**Zea mays ZEAMMB73_Zm00001d036858 – 23-bisphosphoglycerate-independent phosphoglycerate mutase 1**

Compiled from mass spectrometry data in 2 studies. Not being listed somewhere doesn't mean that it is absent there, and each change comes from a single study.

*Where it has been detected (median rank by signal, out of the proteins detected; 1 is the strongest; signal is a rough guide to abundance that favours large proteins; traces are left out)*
embryo  no. 780 of 1700 (1 study)
leaf  no. 800 of 1700 (1 study)
callus  no. 820 of 1400 (1 study)